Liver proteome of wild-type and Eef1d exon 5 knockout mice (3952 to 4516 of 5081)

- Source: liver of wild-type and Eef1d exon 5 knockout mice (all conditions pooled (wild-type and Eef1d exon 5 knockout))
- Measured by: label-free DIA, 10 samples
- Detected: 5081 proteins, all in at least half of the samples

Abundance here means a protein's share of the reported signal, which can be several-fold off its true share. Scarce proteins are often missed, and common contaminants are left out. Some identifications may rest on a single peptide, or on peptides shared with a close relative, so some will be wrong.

rank,symbol,amount (ppm),found in
3952,Exosc1,8.1,10/10
3953,Tsc1,8.1,10/10
3954,Cpsf1,8.1,10/10
3955,Tbc1d5,8.1,10/10
3956,P2rx4,8.1,10/10
3957,Elmo1,8.1,10/10
3958,Ctdsp1,8.1,10/10
3959,Clec2d,8.1,10/10
3960,Lsm12,8.1,10/10
3961,Selenow,8.1,9/10
3962,Mme,8.1,10/10
3963,Stradb,8.1,10/10
3964,Stam,8,10/10
3965,Poldip3,8,10/10
3966,Mtmr10,8,10/10
3967,Stk11,8,10/10
3968,Pyroxd2,8,10/10
3969,Anks1a,8,8/10
3970,Txndc11,8,10/10
3971,Ptpn21,8,9/10
3972,Dnajc1,8,10/10
3973,Gnl3,8,10/10
3974,Akr1b8,7.9,10/10
3975,Ppcdc,7.9,10/10
3976,Stard7,7.9,9/10
3977,Pxn,7.9,10/10
3978,Rpa1,7.9,10/10
3979,Fas,7.9,10/10
3980,Mios,7.9,10/10
3981,Fabp7,7.9,10/10
3982,Rnf141,7.9,10/10
3983,Fhl1,7.9,10/10
3984,Ptpn12,7.9,10/10
3985,Minpp1,7.9,10/10
3986,Zdhhc5,7.9,10/10
3987,Rprd2,7.9,9/10
3988,Pus7,7.9,10/10
3989,Cstf1,7.8,10/10
3990,Fbxo4,7.8,10/10
3991,Exosc10,7.8,10/10
3992,Arhgef10l,7.8,8/10
3993,Lpin1,7.8,10/10
3994,Las1l,7.8,10/10
3995,Itgav,7.8,10/10
3996,Fbxl15,7.8,10/10
3997,Ankrd40,7.8,10/10
3998,Cdc73,7.8,10/10
3999,Pole3,7.8,5/10
4000,Stab1,7.8,10/10
4001,Hspa2,7.8,10/10
4002,Pak3,7.8,10/10
4003,Shroom2,7.8,10/10
4004,Rab23,7.8,9/10
4005,Masp2,7.7,10/10
4006,Ptgis,7.7,10/10
4007,Pin1,7.7,8/10
4008,Wdtc1,7.7,10/10
4009,Clic5,7.7,10/10
4010,Stim2,7.7,10/10
4011,Tspan31,7.7,10/10
4012,Bcr,7.7,10/10
4013,Bles03,7.6,8/10
4014,Npc1,7.6,10/10
4015,Sdhaf3,7.6,10/10
4016,Cdk2,7.6,10/10
4017,Pds5a,7.6,10/10
4018,Ppp6c,7.6,10/10
4019,Sdhaf2,7.6,10/10
4020,Glrx2,7.6,10/10
4021,Eif2b2,7.6,10/10
4022,Dlgap4,7.6,9/10
4023,Prkaca,7.6,10/10
4024,Wdr12,7.5,10/10
4025,Tns3,7.5,10/10
4026,Lama4,7.5,10/10
4027,Wdr77,7.5,10/10
4028,Tpd52l1,7.5,10/10
4029,Ccdc50,7.5,10/10
4030,Ehd2,7.5,6/10
4031,Alkbh3,7.5,10/10
4032,Jpt1,7.5,10/10
4033,Slc44a1,7.5,10/10
4034,Pgs1,7.4,8/10
4035,Gbp1,7.4,7/10
4036,Naaa,7.4,5/10
4037,Rnf170,7.4,10/10
4038,Cnot3,7.4,10/10
4039,Gnai3,7.4,10/10
4040,H1-2,7.4,10/10
4041,Tbl1x,7.4,6/10
4042,Ankrd28,7.4,10/10
4043,Cyp4a14,7.4,10/10
4044,Xab2,7.4,10/10
4045,Ormdl2,7.4,8/10
4046,Bcap29,7.3,10/10
4047,Ppic,7.3,10/10
4048,Cmc1,7.3,10/10
4049,Ctr9,7.3,10/10
4050,Exoc6,7.3,10/10
4051,Pip4k2b,7.3,10/10
4052,Mtr,7.3,10/10
4053,Sipa1,7.3,9/10
4054,Ints3,7.3,10/10
4055,Rgl3,7.3,10/10
4056,Top3b,7.3,10/10
4057,Rab3gap1,7.3,10/10
4058,Hdac2,7.3,10/10
4059,Bin2,7.3,10/10
4060,Ntpcr,7.3,10/10
4061,Rps6kb1,7.2,10/10
4062,Cpsf2,7.2,10/10
4063,Ube2o,7.2,10/10
4064,Nmi,7.2,10/10
4065,Wdr75,7.2,10/10
4066,Sumf1,7.2,10/10
4067,Wdr20,7.2,10/10
4068,Tsc2,7.2,10/10
4069,Epb41l3,7.2,10/10
4070,Sc5d,7.2,10/10
4071,Dipk2a,7.1,10/10
4072,Wdr92,7.1,10/10
4073,Map3k5,7.1,10/10
4074,Galnt1,7.1,10/10
4075,Wbp11,7.1,10/10
4076,Plxnb1,7.1,10/10
4077,Dnajb6,7.1,10/10
4078,Nid1,7.1,10/10
4079,Elovl1,7.1,10/10
4080,Wdr37,7.1,10/10
4081,Erbin,7.1,10/10
4082,Trappc13,7.1,10/10
4083,Erh,7.1,10/10
4084,Dbr1,7.1,10/10
4085,Akap12,7.1,8/10
4086,Folr2,7.1,10/10
4087,Srxn1,7.1,10/10
4088,Pten,7.1,10/10
4089,Tbc1d10a,7,10/10
4090,Ngdn,7,10/10
4091,Nrbp2,7,10/10
4092,Rbm26,7,10/10
4093,Cbwd1,7,10/10
4094,Lad1,7,10/10
4095,Arid1b,7,10/10
4096,Khdrbs1,7,10/10
4097,Tomm20,7,10/10
4098,Larp7,7,10/10
4099,Fgl1,7,10/10
4100,Lama5,7,10/10
4101,Sptb,6.9,10/10
4102,Cldnd1,6.9,10/10
4103,Cnot7,6.9,10/10
4104,Hook2,6.9,10/10
4105,Ubr5,6.9,10/10
4106,Tubgcp4,6.9,9/10
4107,Tor1b,6.9,10/10
4108,Arvcf,6.9,10/10
4109,Golim4,6.8,10/10
4110,Tdrp,6.8,10/10
4111,Rcl1,6.8,10/10
4112,Mlx,6.8,10/10
4113,Depdc7,6.8,10/10
4114,Scap,6.8,10/10
4115,Gosr2,6.8,10/10
4116,Nop14,6.8,8/10
4117,Mrpl14,6.8,10/10
4118,Frg1,6.8,10/10
4119,Ncf2,6.8,7/10
4120,Agrn,6.8,10/10
4121,Papss1,6.8,10/10
4122,Marcksl1,6.8,10/10
4123,Zyg11b,6.8,10/10
4124,Traf6,6.8,8/10
4125,Cnot9,6.8,10/10
4126,F11,6.7,10/10
4127,Pfdn5,6.7,10/10
4128,Serpina3m,6.7,10/10
4129,Pde4dip,6.7,10/10
4130,Tbc1d2b,6.7,10/10
4131,Podxl,6.7,10/10
4132,Thoc7,6.7,10/10
4133,Gla,6.6,10/10
4134,Fntb,6.6,10/10
4135,Cml5,6.6,8/10
4136,Arid1a,6.6,10/10
4137,Was,6.6,10/10
4138,Nanp,6.6,10/10
4139,Cbx5,6.6,9/10
4140,Szrd1,6.5,8/10
4141,Kif1c,6.5,10/10
4142,Epdr1,6.5,10/10
4143,Htt,6.5,10/10
4144,Ano10,6.5,10/10
4145,Ncor2,6.5,9/10
4146,Gabpa,6.5,10/10
4147,Ltf,6.5,9/10
4148,Cwc15,6.5,10/10
4149,Galnt4,6.5,10/10
4150,Mon1a,6.5,10/10
4151,Ncoa2,6.4,10/10
4152,Smarca4,6.4,10/10
4153,Borcs7,6.4,9/10
4154,Alkbh5,6.4,7/10
4155,Cpn2,6.4,10/10
4156,Ubqln4,6.4,10/10
4157,Asns,6.4,10/10
4158,Capn7,6.4,10/10
4159,Sdhaf1,6.4,10/10
4160,Surf6,6.4,10/10
4161,Fxr2,6.4,10/10
4162,Selenop,6.4,10/10
4163,Wtap,6.4,10/10
4164,Tdrkh,6.4,10/10
4165,Rab22a,6.4,10/10
4166,Fmo4,6.4,10/10
4167,Mlkl,6.4,10/10
4168,Homer1,6.4,10/10
4169,Metap1d,6.3,7/10
4170,Prkd2,6.3,10/10
4171,Ccdc43,6.3,10/10
4172,Rpp30,6.3,10/10
4173,Ppp1r14a,6.3,10/10
4174,Ankle2,6.3,10/10
4175,Rbck1,6.3,9/10
4176,Tifa,6.3,9/10
4177,Tmem63b,6.3,7/10
4178,Lemd3,6.3,10/10
4179,Nmt2,6.3,10/10
4180,Crbn,6.2,10/10
4181,Dnaja4,6.2,10/10
4182,Ppil2,6.2,10/10
4183,Pxdc1,6.2,10/10
4184,Atp9a,6.2,10/10
4185,Sigirr,6.2,10/10
4186,Ercc2,6.2,10/10
4187,Cc2d1b,6.2,10/10
4188,Diaph2,6.2,10/10
4189,Casp9,6.2,10/10
4190,Slc30a1,6.2,10/10
4191,Nol6,6.2,9/10
4192,Rnf214,6.2,10/10
4193,Rps6ka3,6.1,10/10
4194,Polr1d,6.1,10/10
4195,Csnk2b,6.1,10/10
4196,Pik3ca,6.1,10/10
4197,Zc3h11a,6.1,10/10
4198,Ndufaf5,6.1,10/10
4199,Sik3,6.1,10/10
4200,Adgrl2,6.1,10/10
4201,Krt7,6.1,10/10
4202,Trappc4,6.1,10/10
4203,Gtf2a1,6.1,8/10
4204,Tiam2,6.1,10/10
4205,Ggh,6.1,9/10
4206,Slc2a1,6.1,10/10
4207,Colec12,6.1,10/10
4208,IntS13,6.1,8/10
4209,Zfand1,6.1,10/10
4210,Gpatch8,6.1,10/10
4211,Mid1ip1,6,10/10
4212,Fkbp9,6,7/10
4213,Hck,6,10/10
4214,Mapkapk2,6,10/10
4215,Rrp1,6,10/10
4216,Nup35,6,10/10
4217,Rabep1,6,10/10
4218,Eif2ak2,6,10/10
4219,Pkig,6,10/10
4220,Bag1,6,10/10
4221,Zfand2b,6,10/10
4222,Enpp5,6,10/10
4223,Ptprk,6,10/10
4224,Dnajc22,6,10/10
4225,Ppp4r1,6,10/10
4226,Chchd7,6,10/10
4227,Nfyb,5.9,10/10
4228,Ikbke,5.9,10/10
4229,Stam2,5.9,10/10
4230,Cpsf4,5.9,10/10
4231,Nectin3,5.9,9/10
4232,Aven,5.9,10/10
4233,Pfkp,5.9,10/10
4234,Dmxl2,5.9,10/10
4235,Nenf,5.9,10/10
4236,Cds2,5.9,10/10
4237,Smg5,5.9,8/10
4238,Dpagt1,5.9,10/10
4239,Man1a2,5.8,10/10
4240,Babam1,5.8,10/10
4241,Crnkl1,5.8,10/10
4242,Nasp,5.8,10/10
4243,Mrpl9,5.8,10/10
4244,Exoc8,5.8,10/10
4245,Hmgn2,5.8,10/10
4246,Ints5,5.8,10/10
4247,Iws1,5.8,10/10
4248,Ncald,5.8,10/10
4249,Wdr3,5.8,5/10
4250,Msto1,5.8,9/10
4251,Pxk,5.8,10/10
4252,Camsap3,5.7,10/10
4253,Sbno1,5.7,10/10
4254,Cdc40,5.7,10/10
4255,Wdr6,5.7,10/10
4256,Nelfa,5.7,10/10
4257,Slc23a1,5.7,10/10
4258,Sh3bp2,5.7,10/10
4259,Xpo5,5.7,10/10
4260,Smg6,5.7,10/10
4261,Cnot11,5.7,10/10
4262,Slc1a2,5.7,10/10
4263,Bnip2,5.7,10/10
4264,Hfe,5.7,9/10
4265,Reep4,5.7,9/10
4266,Dapk1,5.7,10/10
4267,Rps19bp1,5.7,10/10
4268,Ndrg3,5.7,10/10
4269,Git2,5.7,10/10
4270,Arsa,5.7,9/10
4271,Zfr,5.7,10/10
4272,Tfb2m,5.6,10/10
4273,Abhd10,5.6,10/10
4274,Adnp,5.6,10/10
4275,Mrpl52,5.6,9/10
4276,Nsd3,5.6,10/10
4277,Sp100,5.6,10/10
4278,Tmtc3,5.6,10/10
4279,Tubgcp2,5.6,10/10
4280,Tbk1,5.6,8/10
4281,Akap8,5.6,10/10
4282,Tmem165,5.6,10/10
4283,Phykpl,5.6,10/10
4284,Klhdc4,5.6,10/10
4285,Xkr9,5.5,9/10
4286,Usp38,5.5,10/10
4287,Rbm15,5.5,10/10
4288,Tec,5.5,10/10
4289,Cog8,5.5,10/10
4290,Dip2a,5.5,10/10
4291,Ppwd1,5.5,10/10
4292,Slc4a4,5.5,10/10
4293,Stxbp5,5.5,9/10
4294,Ago1,5.5,10/10
4295,Tmcc1,5.5,10/10
4296,Rnf7,5.5,10/10
4297,Znf148,5.4,10/10
4298,Pwp1,5.4,10/10
4299,Fbxl20,5.4,10/10
4300,Srek1,5.4,10/10
4301,Ppp1r18,5.4,10/10
4302,St3gal3,5.4,8/10
4303,Tmub1,5.4,10/10
4304,Exosc3,5.4,10/10
4305,Ubl4a,5.4,10/10
4306,Strbp,5.4,10/10
4307,Cygb,5.4,10/10
4308,Kct2,5.4,10/10
4309,Zfyve19,5.4,10/10
4310,Ocln,5.4,10/10
4311,Gemin5,5.4,10/10
4312,Cyp39a1,5.3,10/10
4313,Cdk9,5.3,10/10
4314,Lrrc8a,5.3,9/10
4315,Slc19a2,5.3,10/10
4316,Hgfac,5.3,10/10
4317,Scyl3,5.3,10/10
4318,Cyp2j6,5.3,10/10
4319,Dhrsx,5.3,10/10
4320,Ciao3,5.3,9/10
4321,Carmil1,5.3,10/10
4322,Ints6,5.3,10/10
4323,Fcn1,5.3,10/10
4324,Vps39,5.3,10/10
4325,Ythdc2,5.3,10/10
4326,Micu1,5.3,10/10
4327,Cacna2d1,5.2,10/10
4328,Ifit3,5.2,10/10
4329,Rnf20,5.2,10/10
4330,Cpne2,5.2,10/10
4331,Polr2c,5.2,10/10
4332,Adprm,5.2,10/10
4333,Itgal,5.2,10/10
4334,Fam107b,5.2,10/10
4335,Ccdc91,5.2,10/10
4336,Rab8b,5.2,10/10
4337,Lsm14a,5.2,10/10
4338,Bysl,5.1,10/10
4339,Oxld1,5.1,10/10
4340,Rad50,5.1,10/10
4341,Gatad2b,5.1,10/10
4342,Elp5,5.1,10/10
4343,S1pr1,5.1,10/10
4344,Braf,5.1,10/10
4345,Ipo13,5.1,10/10
4346,Cox19,5.1,9/10
4347,Asap2,5.1,10/10
4348,Brd3,5.1,10/10
4349,Dph5,5.1,10/10
4350,Golt1b,5.1,10/10
4351,Ppp1r8,5.1,10/10
4352,Impact,5,10/10
4353,Nckipsd,5,10/10
4354,Mad1l1,5,10/10
4355,Ric8a,5,10/10
4356,Sec61g,5,10/10
4357,Zcchc8,5,10/10
4358,Sft2d2,5,9/10
4359,Triap1,5,10/10
4360,Actg2,5,9/10
4361,Snx24,5,10/10
4362,Dido1,5,10/10
4363,Stxbp1,5,10/10
4364,Ppp1r9b,5,9/10
4365,Nr2c2ap,5,10/10
4366,Ntmt1,5,10/10
4367,Dap,5,10/10
4368,Ppp2r1b,5,10/10
4369,Smim12,5,10/10
4370,Ca1,5,7/10
4371,Rcn2,4.9,10/10
4372,Tmem168,4.9,10/10
4373,Ylpm1,4.9,10/10
4374,Tgoln1,4.9,10/10
4375,Slc35d2,4.9,10/10
4376,Spout1,4.9,9/10
4377,Cfi,4.9,10/10
4378,Mcur1,4.9,10/10
4379,Prkcd,4.8,8/10
4380,Surf1,4.8,10/10
4381,Ppp1r10,4.8,10/10
4382,Ablim3,4.8,10/10
4383,Pip4k2c,4.8,10/10
4384,Slc30a10,4.8,10/10
4385,Keap1,4.8,10/10
4386,Mtmr3,4.8,10/10
4387,Agpat1,4.8,10/10
4388,Snx17,4.8,10/10
4389,Pde8a,4.8,10/10
4390,Nudt16l1,4.8,8/10
4391,Cobl,4.8,10/10
4392,Atp2b4,4.8,10/10
4393,Wdr33,4.8,10/10
4394,Adprh,4.8,10/10
4395,Urb1,4.7,10/10
4396,Rmnd5a,4.7,9/10
4397,Rnf25,4.7,10/10
4398,Tubgcp3,4.7,10/10
4399,Cyp7a1,4.7,10/10
4400,Nifk,4.7,10/10
4401,Cwc22,4.7,10/10
4402,Noc4l,4.7,10/10
4403,Rap2a,4.7,7/10
4404,F13a1,4.7,8/10
4405,C1sa,4.7,10/10
4406,Ano6,4.7,9/10
4407,Uevld,4.7,10/10
4408,Wdr7,4.7,10/10
4409,Bcar3,4.6,10/10
4410,Uprt,4.6,10/10
4411,Ythdc1,4.6,9/10
4412,Junb,4.6,6/10
4413,Senp3,4.6,9/10
4414,Ptpn2,4.6,10/10
4415,Sh2b1,4.6,10/10
4416,Atg12,4.6,10/10
4417,Gpn3,4.6,10/10
4418,Paip2,4.6,10/10
4419,Mthfsd,4.6,10/10
4420,Nfx1,4.6,10/10
4421,Trappc6b,4.6,10/10
4422,Map7,4.6,10/10
4423,Col15a1,4.6,10/10
4424,Kdm1a,4.5,10/10
4425,Dctn5,4.5,10/10
4426,Snx18,4.5,10/10
4427,Hmgcr,4.5,10/10
4428,Phf5a,4.5,10/10
4429,Xpo4,4.5,10/10
4430,Polb,4.5,10/10
4431,Camk2g,4.5,10/10
4432,Pm20d2,4.5,8/10
4433,Leo1,4.5,8/10
4434,Ppil3,4.5,10/10
4435,Itih3,4.5,10/10
4436,Vps37b,4.5,10/10
4437,Chm,4.5,10/10
4438,Adam23,4.5,10/10
4439,Trrap,4.5,10/10
4440,Pds5b,4.5,10/10
4441,Nt5dc3,4.5,8/10
4442,Exosc2,4.5,9/10
4443,Stmn2,4.5,7/10
4444,Pak1ip1,4.4,6/10
4445,Hyal1,4.4,10/10
4446,Rad52,4.4,10/10
4447,Elovl6,4.4,10/10
4448,Ints4,4.4,10/10
4449,Pank3,4.4,7/10
4450,Ccz1,4.4,10/10
4451,Vps50,4.4,8/10
4452,Chtop,4.4,10/10
4453,Vwf,4.4,8/10
4454,Pip4p1,4.4,10/10
4455,Coil,4.4,10/10
4456,Etnk1,4.4,10/10
4457,Lsm5,4.4,10/10
4458,Parn,4.4,10/10
4459,Itfg1,4.3,10/10
4460,Slc35f6,4.3,10/10
4461,Becn1,4.3,10/10
4462,Spta1,4.3,9/10
4463,Nfic,4.3,10/10
4464,Slc12a2,4.3,10/10
4465,Slc22a23,4.3,10/10
4466,Arhgef18,4.3,10/10
4467,Hcls1,4.3,10/10
4468,Flt4,4.2,8/10
4469,Slc22a4,4.2,8/10
4470,Cpn1,4.2,10/10
4471,Pigo,4.2,10/10
4472,Bag4,4.2,10/10
4473,Ube2g2,4.2,10/10
4474,Ptbp2,4.2,10/10
4475,Mphosph6,4.2,10/10
4476,Smyd2,4.2,10/10
4477,Lmod3,4.2,9/10
4478,Atp2c1,4.2,10/10
4479,Pip4k2a,4.2,10/10
4480,Mlf2,4.2,7/10
4481,Cd5l,4.2,9/10
4482,Tbl3,4.2,10/10
4483,Ttc7b,4.1,10/10
4484,Rab3a,4.1,9/10
4485,Mnat1,4.1,10/10
4486,Smn1,4.1,10/10
4487,Tmub2,4.1,10/10
4488,Fv4,4.1,9/10
4489,Rab3d,4.1,10/10
4490,Pltp,4.1,10/10
4491,Tmem201,4.1,7/10
4492,Mpv17,4.1,6/10
4493,Fbln5,4.1,10/10
4494,Lsp1,4.1,10/10
4495,Isca1,4.1,10/10
4496,Cux1,4.1,10/10
4497,Noc2l,4.1,9/10
4498,Yrdc,4.1,8/10
4499,Agps,4.1,10/10
4500,Ubxn7,4,10/10
4501,Ndc1,4,9/10
4502,Sltm,4,10/10
4503,Rbbp5,4,10/10
4504,Gpr180,4,10/10
4505,Fam3a,4,9/10
4506,Ube2f,4,10/10
4507,Naa40,4,6/10
4508,Lpcat2,4,10/10
4509,Mfsd1,4,9/10
4510,Itgb3,4,10/10
4511,Eif1a,4,10/10
4512,Strn4,4,10/10
4513,Nudt22,4,10/10
4514,Maea,3.9,10/10
4515,Abcc9,3.9,10/10
4516,Coa6,3.9,10/10